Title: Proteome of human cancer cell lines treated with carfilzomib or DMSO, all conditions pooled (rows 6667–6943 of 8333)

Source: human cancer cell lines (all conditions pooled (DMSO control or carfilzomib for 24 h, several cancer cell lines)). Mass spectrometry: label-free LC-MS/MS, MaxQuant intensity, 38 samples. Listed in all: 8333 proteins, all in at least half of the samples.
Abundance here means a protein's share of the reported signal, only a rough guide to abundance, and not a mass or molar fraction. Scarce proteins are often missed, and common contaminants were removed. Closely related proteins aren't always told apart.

GRAMD1A (Protein Aster-A) [Q96CP6]; 3 ppm
CCDC112 (Coiled-coil domain-containing protein 112) [Q8NEF3]; 3 ppm
POLD4 (DNA polymerase delta subunit 4) [Q9HCU8]; 3 ppm
EGFL7 (Epidermal growth factor-like protein 7) [Q9UHF1]; 3 ppm
ZCCHC4 (rRNA N(6)-adenosine-methyltransferase ZCCHC4) [Q9H5U6]; 3 ppm
PLD6 (Mitochondrial cardiolipin hydrolase) [Q8N2A8]; 3 ppm
OGFOD2 (2-oxoglutarate and iron-dependent oxygenase domain-containing protein 2) [Q6N063]; 3 ppm
MED31 (Mediator of RNA polymerase II transcription subunit 31) [Q9Y3C7]; 3 ppm
TTC17 (Tetratricopeptide repeat protein 17) [Q96AE7]; 3 ppm
PLEKHG3 (Pleckstrin homology domain-containing family G member 3) [A1L390]; 3 ppm
CDC26 (Anaphase-promoting complex subunit CDC26) [Q8NHZ8]; 3 ppm
DUSP22 (Dual specificity protein phosphatase 22) [Q9NRW4]; 3 ppm
ESRRA (Steroid hormone receptor ERR1) [P11474]; 3 ppm
SLC25A14 (Brain mitochondrial carrier protein 1) [O95258]; 3 ppm
SMYD2 (N-lysine methyltransferase SMYD2) [Q9NRG4]; 3 ppm
GIGYF1 (GRB10-interacting GYF protein 1) [O75420]; 3 ppm
RCOR3 (REST corepressor 3) [Q9P2K3]; 3 ppm
ACTN4 [K7EJH8]; 3 ppm
PAQR4 (Progestin and adipoQ receptor family member 4) [Q8N4S7]; 3 ppm
TDRD3 (Tudor domain-containing protein 3) [Q9H7E2]; 3 ppm
NDST1 (Bifunctional heparan sulfate N-deacetylase/N-sulfotransferase 1) [P52848]; 3 ppm
HRAS (GTPase HRas) [P01112]; 3 ppm
PHF20L1 (PHD finger protein 20-like protein 1) [A8MW92]; 3 ppm
TMTC2 (Protein O-mannosyl-transferase TMTC2) [Q8N394]; 3 ppm
APOBEC3F (DNA dC->dU-editing enzyme APOBEC-3F) [Q8IUX4]; 3 ppm
DCAF16 (DDB1- and CUL4-associated factor 16) [Q9NXF7]; 3 ppm
FGD6 (FYVE, RhoGEF and PH domain-containing protein 6) [Q6ZV73]; 3 ppm
QSER1 (Glutamine and serine-rich protein 1) [Q2KHR3]; 3 ppm
OSGIN1 (Oxidative stress-induced growth inhibitor 1) [Q9UJX0]; 3 ppm
GPCPD1 (Glycerophosphocholine phosphodiesterase GPCPD1) [Q9NPB8]; 3 ppm
KANSL2 (KAT8 regulatory NSL complex subunit 2) [Q9H9L4]; 3 ppm
PRPF40B (Pre-mRNA-processing factor 40 homolog B) [Q6NWY9]; 3 ppm
TAF1C (TATA box-binding protein-associated factor RNA polymerase I subunit C) [Q15572]; 3 ppm
ING3 (Inhibitor of growth protein 3) [Q9NXR8]; 3 ppm
L1CAM (Neural cell adhesion molecule L1) [P32004]; 3 ppm
KHNYN (Protein KHNYN) [O15037]; 2.9 ppm
SCIN (Scinderin) [Q9Y6U3]; 2.9 ppm
SLC39A6 (Zinc transporter ZIP6) [Q13433]; 2.9 ppm
IFI27L2 (Interferon alpha-inducible protein 27-like protein 2) [Q9H2X8]; 2.9 ppm
GDPD3 (Lysophospholipase D GDPD3) [Q7L5L3]; 2.9 ppm
SLC25A51/SLC25A52 (Mitochondrial nicotinamide adenine dinucleotide transporter SLC25A51) [Q9H1U9]; 2.9 ppm
RNPC3 (RNA-binding region-containing protein 3) [Q96LT9]; 2.9 ppm
ORMDL1 (ORM1-like protein 1) [Q9P0S3]; 2.9 ppm
C3orf33 (Protein C3orf33) [Q6P1S2]; 2.9 ppm
OMA1 (Metalloendopeptidase OMA1, mitochondrial) [Q96E52]; 2.9 ppm
BET1L (BET1-like protein) [Q9NYM9]; 2.9 ppm
RGP1 (RAB6A-GEF complex partner protein 2) [Q92546]; 2.9 ppm
RAB15 (Ras-related protein Rab-15) [P59190]; 2.9 ppm
NOCT (Nocturnin) [Q9UK39]; 2.9 ppm
CCDC91 (Coiled-coil domain-containing protein 91) [Q7Z6B0]; 2.9 ppm
PTPRK (Receptor-type tyrosine-protein phosphatase kappa) [Q15262]; 2.9 ppm
PLEKHA5 (Pleckstrin homology domain-containing family A member 5) [Q9HAU0]; 2.9 ppm
ECM1 (Extracellular matrix protein 1) [Q16610]; 2.9 ppm
CENPU (Centromere protein U) [Q71F23]; 2.9 ppm
IFRD1 (Interferon-related developmental regulator 1) [O00458]; 2.9 ppm
TRIM29 (Tripartite motif-containing protein 29) [Q14134]; 2.9 ppm
PIAS2 (E3 SUMO-protein ligase PIAS2) [O75928]; 2.9 ppm
CDC42SE1 (CDC42 small effector protein 1) [Q9NRR8]; 2.9 ppm
RNASEH2C (Ribonuclease H2 subunit C) [Q8TDP1]; 2.9 ppm
RAB6B (Ras-related protein Rab-6B) [Q9NRW1]; 2.9 ppm
XYLT2 (Xylosyltransferase 2) [Q9H1B5]; 2.9 ppm
ANTXR1 (Anthrax toxin receptor 1) [Q9H6X2]; 2.9 ppm
BBC3 (Bcl-2-binding component 3, isoforms 1/2) [Q9BXH1]; 2.9 ppm
ESS2 (Splicing factor ESS-2 homolog) [Q96DF8]; 2.9 ppm
KIAA0930 (Uncharacterized protein KIAA0930) [Q6ICG6]; 2.9 ppm
VAMP5 (Vesicle-associated membrane protein 5) [O95183]; 2.9 ppm
TESC (Calcineurin B homologous protein 3) [Q96BS2]; 2.9 ppm
DHRSX (Polyprenol dehydrogenase) [Q8N5I4]; 2.9 ppm
WDTC1 (WD and tetratricopeptide repeats protein 1) [Q8N5D0]; 2.9 ppm
PLCD1 (1-phosphatidylinositol 4,5-bisphosphate phosphodiesterase delta-1) [P51178]; 2.9 ppm
PIP4P1 (Type 1 phosphatidylinositol 4,5-bisphosphate 4-phosphatase) [Q86T03]; 2.9 ppm
IL6ST (Interleukin-6 receptor subunit beta) [P40189]; 2.9 ppm
RWDD2B (RWD domain-containing protein 2B) [P57060]; 2.9 ppm
AIF1L (Allograft inflammatory factor 1-like) [Q9BQI0]; 2.9 ppm
PDE3B (cGMP-inhibited 3',5'-cyclic phosphodiesterase 3B) [Q13370]; 2.9 ppm
CPTP (Ceramide-1-phosphate transfer protein) [Q5TA50]; 2.9 ppm
ID3 (DNA-binding protein inhibitor ID-3) [Q02535]; 2.9 ppm
TMEM39A (Transmembrane protein 39A) [Q9NV64]; 2.9 ppm
RLIM (E3 ubiquitin-protein ligase RLIM) [Q9NVW2]; 2.9 ppm
BLOC1S6 (Biogenesis of lysosome-related organelles complex 1 subunit 6) [Q9UL45]; 2.8 ppm
PORCN (Protein-serine O-palmitoleoyltransferase porcupine) [Q9H237]; 2.8 ppm
NMT2 (Glycylpeptide N-tetradecanoyltransferase 2) [O60551]; 2.8 ppm
TLR3 (Toll-like receptor 3) [O15455]; 2.8 ppm
SMPD1 (Sphingomyelin phosphodiesterase) [P17405]; 2.8 ppm
UTF1 (Undifferentiated embryonic cell transcription factor 1) [Q5T230]; 2.8 ppm
GON4L (GON-4-like protein) [Q3T8J9]; 2.8 ppm
TTPAL (Alpha-tocopherol transfer protein-like) [Q9BTX7]; 2.8 ppm
FTSJ1 (tRNA (cytidine(32)/guanosine(34)-2'-O)-methyltransferase) [Q9UET6]; 2.8 ppm
MTFR1L (Mitochondrial fission regulator 1-like) [Q9H019]; 2.8 ppm
RUFY2 (RUN and FYVE domain-containing protein 2) [Q8WXA3]; 2.8 ppm
YAE1 (Protein YAE1 homolog) [Q9NRH1]; 2.8 ppm
BAD (Bcl2-associated agonist of cell death) [Q92934]; 2.8 ppm
CABLES1 (CDK5 and ABL1 enzyme substrate 1) [Q8TDN4]; 2.8 ppm
LENG1 (Leukocyte receptor cluster member 1) [Q96BZ8]; 2.8 ppm
MZT1 (Mitotic-spindle organizing protein 1) [Q08AG7]; 2.8 ppm
GDAP2 (Ganglioside-induced differentiation-associated protein 2) [Q9NXN4]; 2.8 ppm
CEP128 (Centrosomal protein of 128 kDa) [Q6ZU80]; 2.8 ppm
ZBTB7A (Zinc finger and BTB domain-containing protein 7A) [O95365]; 2.8 ppm
SENP6 (Sentrin-specific protease 6) [Q9GZR1]; 2.8 ppm
IFT20 (Intraflagellar transport protein 20 homolog) [Q8IY31]; 2.8 ppm
MIS18A (Protein Mis18-alpha) [Q9NYP9]; 2.8 ppm
KAT5 (Histone acetyltransferase KAT5) [Q92993]; 2.8 ppm
PSD4 (PH and SEC7 domain-containing protein 4) [Q8NDX1]; 2.8 ppm
GPR39 (G-protein coupled receptor 39) [O43194]; 2.8 ppm
KLHL22 (Kelch-like protein 22) [Q53GT1]; 2.8 ppm
PLEKHF2 (Pleckstrin homology domain-containing family F member 2) [Q9H8W4]; 2.8 ppm
SERF2 (Small EDRK-rich factor 2) [P84101]; 2.8 ppm
RPAP2 (Putative RNA polymerase II subunit B1 CTD phosphatase RPAP2) [Q8IXW5]; 2.8 ppm
RGL3 (Ral guanine nucleotide dissociation stimulator-like 3) [Q3MIN7]; 2.8 ppm
IFT122 (Intraflagellar transport protein 122 homolog) [Q9HBG6]; 2.8 ppm
TRIM14 (Tripartite motif-containing protein 14) [Q14142]; 2.8 ppm
MED13L (Mediator of RNA polymerase II transcription subunit 13-like) [Q71F56]; 2.8 ppm
ATF6B (Cyclic AMP-dependent transcription factor ATF-6 beta) [Q99941]; 2.8 ppm
PRR3 (Proline-rich protein 3) [P79522]; 2.8 ppm
OTUB2 (Ubiquitin thioesterase OTUB2) [Q96DC9]; 2.8 ppm
RNF5 (E3 ubiquitin-protein ligase RNF5) [Q99942]; 2.8 ppm
GORAB (RAB6-interacting golgin) [Q5T7V8]; 2.8 ppm
TRAPPC6A (Trafficking protein particle complex subunit 6A) [O75865]; 2.7 ppm
ATG12 (Ubiquitin-like protein ATG12) [O94817]; 2.7 ppm
PPP2CA (Serine/threonine-protein phosphatase 2A catalytic subunit alpha isoform) [P67775]; 2.7 ppm
CEP57 (Centrosomal protein of 57 kDa) [Q86XR8]; 2.7 ppm
UBE2E3 (Ubiquitin-conjugating enzyme E2 E3) [Q969T4]; 2.7 ppm
ERC2 (ERC protein 2) [O15083]; 2.7 ppm
PTPN3 (Tyrosine-protein phosphatase non-receptor type 3) [P26045]; 2.7 ppm
ITFG2 (KICSTOR complex protein ITFG2) [Q969R8]; 2.7 ppm
RSPRY1 (RING finger and SPRY domain-containing protein 1) [Q96DX4]; 2.7 ppm
RBMS2 (RNA-binding motif, single-stranded-interacting protein 2) [Q15434]; 2.7 ppm
C19orf47 (Uncharacterized protein C19orf47) [Q8N9M1]; 2.7 ppm
RTN4R (Reticulon-4 receptor) [Q9BZR6]; 2.7 ppm
GORASP1 (Golgi reassembly-stacking protein 1) [Q9BQQ3]; 2.7 ppm
TMEM19 (Transmembrane protein 19) [Q96HH6]; 2.7 ppm
RAP1A (Ras-related protein Rap-1A) [P62834]; 2.7 ppm
CLASRP (CLK4-associating serine/arginine rich protein) [Q8N2M8]; 2.7 ppm
ACD (Adrenocortical dysplasia protein homolog) [Q96AP0]; 2.7 ppm
MEA1 (Male-enhanced antigen 1) [Q16626]; 2.7 ppm
SNAPC1 (snRNA-activating protein complex subunit 1) [Q16533]; 2.7 ppm
PHETA1 (Sesquipedalian-1) [Q8N4B1]; 2.7 ppm
TCTN2 (Tectonic-2) [Q96GX1]; 2.7 ppm
SIKE1 (Suppressor of IKBKE 1) [Q9BRV8]; 2.7 ppm
LIN7A (Protein lin-7 homolog A) [O14910]; 2.7 ppm
ALKBH3 (Alpha-ketoglutarate-dependent dioxygenase alkB homolog 3) [Q96Q83]; 2.7 ppm
CA13 (Carbonic anhydrase 13) [Q8N1Q1]; 2.7 ppm
PRDM1 (PR domain zinc finger protein 1) [O75626]; 2.7 ppm
BRMS1L (Breast cancer metastasis-suppressor 1-like protein) [Q5PSV4]; 2.7 ppm
CDCA7L (Cell division cycle-associated 7-like protein) [Q96GN5]; 2.7 ppm
C1orf50 (Uncharacterized protein C1orf50) [Q9BV19]; 2.7 ppm
HDAC10 (Polyamine deacetylase HDAC10) [Q969S8]; 2.7 ppm
SELENON (Selenoprotein N) [Q9NZV5]; 2.7 ppm
C15orf61 (Uncharacterized protein C15orf61) [A6NNL5]; 2.7 ppm
ANO8 (Anoctamin-8) [Q9HCE9]; 2.7 ppm
LDAF1 (Lipid droplet assembly factor 1) [Q96B96]; 2.7 ppm
PIGG (GPI ethanolamine phosphate transferase 2, catalytic subunit) [Q5H8A4]; 2.7 ppm
NUDT18 (8-oxo-dGDP phosphatase NUDT18) [Q6ZVK8]; 2.7 ppm
ACY3 (N-acyl-aromatic-L-amino acid amidohydrolase (carboxylate-forming)) [Q96HD9]; 2.7 ppm
STK32C (Serine/threonine-protein kinase 32C) [Q86UX6]; 2.7 ppm
ZNF668 (Zinc finger protein 668) [Q96K58]; 2.7 ppm
KLHL21 (Kelch-like protein 21) [Q9UJP4]; 2.7 ppm
FEM1A (Protein fem-1 homolog A) [Q9BSK4]; 2.7 ppm
KIF7 (Kinesin-like protein KIF7) [Q2M1P5]; 2.7 ppm
TSC22D4 (TSC22 domain family protein 4) [Q9Y3Q8]; 2.7 ppm
CCNQ (Cyclin-Q) [Q8N1B3]; 2.7 ppm
SNX29 (Sorting nexin-29) [Q8TEQ0]; 2.7 ppm
MED7 (Mediator of RNA polymerase II transcription subunit 7) [O43513]; 2.7 ppm
CEP350 (Centrosome-associated protein 350) [Q5VT06]; 2.6 ppm
RASAL2 (Ras GTPase-activating protein nGAP) [Q9UJF2]; 2.6 ppm
EEF2KMT (Protein-lysine N-methyltransferase EEF2KMT) [Q96G04]; 2.6 ppm
LRCH1 (Leucine-rich repeat and calponin homology domain-containing protein 1) [Q9Y2L9]; 2.6 ppm
FBXW4 (F-box/WD repeat-containing protein 4) [P57775]; 2.6 ppm
TRPT1 (tRNA 2'-phosphotransferase 1) [Q86TN4]; 2.6 ppm
CLIC2 (Chloride intracellular channel protein 2) [O15247]; 2.6 ppm
DHRS11 (Dehydrogenase/reductase SDR family member 11) [Q6UWP2]; 2.6 ppm
PDE4DIP (Myomegalin) [Q5VU43]; 2.6 ppm
CCNL2 (Cyclin-L2) [Q96S94]; 2.6 ppm
GDE1 (Glycerophosphodiester phosphodiesterase 1) [Q9NZC3]; 2.6 ppm
WASHC2C (WASH complex subunit 2C) [Q9Y4E1]; 2.6 ppm
ABL1 (Tyrosine-protein kinase ABL1) [P00519]; 2.6 ppm
MED25 (Mediator of RNA polymerase II transcription subunit 25) [Q71SY5]; 2.6 ppm
PCDHGB2/PCDHGB1 (Protocadherin gamma-B2) [Q9Y5G2]; 2.6 ppm
PNPLA4 (Patatin-like phospholipase domain-containing protein 4) [P41247]; 2.6 ppm
BICD1 (Protein bicaudal D homolog 1) [Q96G01]; 2.6 ppm
ZCCHC9 (Zinc finger CCHC domain-containing protein 9) [Q8N567]; 2.6 ppm
ZNF629 (Zinc finger protein 629) [Q9UEG4]; 2.6 ppm
CST3 (Cystatin-C) [P01034]; 2.6 ppm
UBE2E1 (Ubiquitin-conjugating enzyme E2 E1) [P51965]; 2.6 ppm
CLSPN (Claspin) [Q9HAW4]; 2.6 ppm
SUPT7L (STAGA complex 65 subunit gamma) [O94864]; 2.6 ppm
DRAM2 (DNA damage-regulated autophagy modulator protein 2) [Q6UX65]; 2.6 ppm
EID2 (EP300-interacting inhibitor of differentiation 2) [Q8N6I1]; 2.6 ppm
NRBF2 (Nuclear receptor-binding factor 2) [Q96F24]; 2.6 ppm
RFX3/RFX2 (Transcription factor RFX3) [P48380]; 2.6 ppm
ABCA1 (Phospholipid-transporting ATPase ABCA1) [O95477]; 2.6 ppm
TNFRSF10A (Tumor necrosis factor receptor superfamily member 10A) [O00220]; 2.6 ppm
CASKIN2 (Caskin-2) [Q8WXE0]; 2.6 ppm
OASL (2'-5'-oligoadenylate synthase-like protein) [Q15646]; 2.6 ppm
ADGRL2 (Adhesion G protein-coupled receptor L2) [O95490]; 2.6 ppm
IGSF10 (Immunoglobulin superfamily member 10) [Q6WRI0]; 2.6 ppm
FKBP14 (Peptidyl-prolyl cis-trans isomerase FKBP14) [Q9NWM8]; 2.6 ppm
ERCC6 (DNA excision repair protein ERCC-6) [Q03468]; 2.6 ppm
PDK2 ([Pyruvate dehydrogenase (acetyl-transferring)] kinase isozyme 2, mitochondrial) [Q15119]; 2.6 ppm
PIBF1 (Progesterone-induced-blocking factor 1) [Q8WXW3]; 2.6 ppm
POMT2 (Protein O-mannosyl-transferase 2) [Q9UKY4]; 2.6 ppm
SNAPC5 (snRNA-activating protein complex subunit 5) [O75971]; 2.6 ppm
S100A8 (Protein S100-A8) [P05109]; 2.6 ppm
COL6A1 (Collagen alpha-1(VI) chain) [P12109]; 2.6 ppm
PLAU (Urokinase-type plasminogen activator) [P00749]; 2.6 ppm
CCNYL1 (Cyclin-Y-like protein 1) [Q8N7R7]; 2.6 ppm
MTMR3 (Phosphatidylinositol-3,5-bisphosphate 3-phosphatase MTMR3) [Q13615]; 2.6 ppm
UNC13D (Protein unc-13 homolog D) [Q70J99]; 2.6 ppm
CINP (Cyclin-dependent kinase 2-interacting protein) [Q9BW66]; 2.6 ppm
TIMP1 (Metalloproteinase inhibitor 1) [P01033]; 2.6 ppm
UQCC3 (Ubiquinol-cytochrome-c reductase complex assembly factor 3) [Q6UW78]; 2.6 ppm
NUMBL (Numb-like protein) [Q9Y6R0]; 2.6 ppm
ZDHHC21 (Palmitoyltransferase ZDHHC21) [Q8IVQ6]; 2.6 ppm
DSC2 (Desmocollin-2) [Q02487]; 2.6 ppm
EXOG (Nuclease EXOG, mitochondrial) [Q9Y2C4]; 2.6 ppm
BORCS7 (BLOC-1-related complex subunit 7) [Q96B45]; 2.6 ppm
SLC25A21 (Mitochondrial 2-oxodicarboxylate carrier) [Q9BQT8]; 2.6 ppm
TMEM53 (Transmembrane protein 53) [Q6P2H8]; 2.5 ppm
TMEM67 (Meckelin) [Q5HYA8]; 2.5 ppm
RUSC1 (AP-4 complex accessory subunit RUSC1) [Q9BVN2]; 2.5 ppm
TLCD4 (TLC domain-containing protein 4) [Q96MV1]; 2.5 ppm
SCAMP4 (Secretory carrier-associated membrane protein 4) [Q969E2]; 2.5 ppm
CSRP2 (Cysteine and glycine-rich protein 2) [Q16527]; 2.5 ppm
SOX9 (Transcription factor SOX-9) [P48436]; 2.5 ppm
BRSK2 (Serine/threonine-protein kinase BRSK2) [Q8IWQ3]; 2.5 ppm
CYP2U1 (Cytochrome P450 2U1) [Q7Z449]; 2.5 ppm
MUS81 (Structure-specific endonuclease subunit MUS81) [Q96NY9]; 2.5 ppm
PCBD2 (Pterin-4-alpha-carbinolamine dehydratase 2) [Q9H0N5]; 2.5 ppm
ZFP36L2 (mRNA decay activator protein ZFP36L2) [P47974]; 2.5 ppm
NRROS (Transforming growth factor beta activator LRRC33) [Q86YC3]; 2.5 ppm
SCAI (Protein SCAI) [Q8N9R8]; 2.5 ppm
TSKU (Tsukushi) [Q8WUA8]; 2.5 ppm
PDLIM3 (PDZ and LIM domain protein 3) [Q53GG5]; 2.5 ppm
CHTF8 (Chromosome transmission fidelity protein 8 homolog) [P0CG13]; 2.5 ppm
NFKBIA (NF-kappa-B inhibitor alpha) [P25963]; 2.5 ppm
DOT1L (Histone-lysine N-methyltransferase, H3 lysine-79 specific) [Q8TEK3]; 2.5 ppm
CD28 (T-cell-specific surface glycoprotein CD28) [P10747]; 2.5 ppm
YIPF1 (Protein YIPF1) [Q9Y548]; 2.5 ppm
TACSTD2 (Tumor-associated calcium signal transducer 2) [P09758]; 2.5 ppm
SS18 (Protein SSXT) [Q15532]; 2.5 ppm
SULT1C2 (Sulfotransferase 1C2) [O00338]; 2.5 ppm
FAAP100 (Fanconi anemia core complex-associated protein 100) [Q0VG06]; 2.5 ppm
PISD (Phosphatidylserine decarboxylase proenzyme, mitochondrial) [Q9UG56]; 2.5 ppm
APBB2 (Amyloid beta precursor protein binding family B member 2) [Q92870]; 2.5 ppm
ZFP37 (Zinc finger protein 37 homolog) [Q9Y6Q3]; 2.5 ppm
TJP3 (Tight junction protein ZO-3) [O95049]; 2.5 ppm
BCL2 (Apoptosis regulator Bcl-2) [P10415]; 2.5 ppm
DTX2 (Probable E3 ubiquitin-protein ligase DTX2) [Q86UW9]; 2.5 ppm
NOTCH1 (Neurogenic locus notch homolog protein 1) [P46531]; 2.5 ppm
EAF1 (ELL-associated factor 1) [Q96JC9]; 2.5 ppm
GTF3C6 (General transcription factor 3C polypeptide 6) [Q969F1]; 2.5 ppm
TNIK (TRAF2 and NCK-interacting protein kinase) [Q9UKE5]; 2.5 ppm
DTWD2 (tRNA-uridine aminocarboxypropyltransferase 2) [Q8NBA8]; 2.5 ppm
BCOR (BCL-6 corepressor) [Q6W2J9]; 2.5 ppm
MAST4 (Microtubule-associated serine/threonine-protein kinase 4) [O15021]; 2.5 ppm
NT5C3B (7-methylguanosine phosphate-specific 5'-nucleotidase) [Q969T7]; 2.5 ppm
CEP135 (Centrosomal protein of 135 kDa) [Q66GS9]; 2.5 ppm
TXNIP (Thioredoxin-interacting protein) [Q9H3M7]; 2.5 ppm
SHROOM1 (Protein Shroom1) [Q2M3G4]; 2.5 ppm
NOS1AP (Carboxyl-terminal PDZ ligand of neuronal nitric oxide synthase protein) [O75052]; 2.5 ppm
SLC39A3 (Zinc transporter ZIP3) [Q9BRY0]; 2.5 ppm
MBIP (MAP3K12-binding inhibitory protein 1) [Q9NS73]; 2.5 ppm
ECD (Protein ecdysoneless homolog) [O95905]; 2.5 ppm
ALKBH1 (Nucleic acid dioxygenase ALKBH1) [Q13686]; 2.5 ppm
TRAF7 (E3 ubiquitin-protein ligase TRAF7) [Q6Q0C0]; 2.5 ppm
SNX13 (Sorting nexin-13) [Q9Y5W8]; 2.5 ppm
APAF1 (Apoptotic protease-activating factor 1) [O14727]; 2.5 ppm
SELENBP1 (Methanethiol oxidase) [Q13228]; 2.5 ppm
PICK1 (PRKCA-binding protein) [Q9NRD5]; 2.5 ppm
SIAH1 (E3 ubiquitin-protein ligase SIAH1) [Q8IUQ4]; 2.5 ppm
RTN2 (Reticulon-2) [O75298]; 2.5 ppm
PASK (PAS domain-containing serine/threonine-protein kinase) [Q96RG2]; 2.5 ppm
GRHL2 (Grainyhead-like protein 2 homolog) [Q6ISB3]; 2.5 ppm
MAGEA3 (Melanoma-associated antigen 3) [P43357]; 2.5 ppm
UNK (RING finger protein unkempt homolog) [Q9C0B0]; 2.5 ppm
BHLHA15 (Class A basic helix-loop-helix protein 15) [Q7RTS1]; 2.4 ppm
GFPT2 (Glutamine--fructose-6-phosphate aminotransferase [isomerizing] 2) [O94808]; 2.4 ppm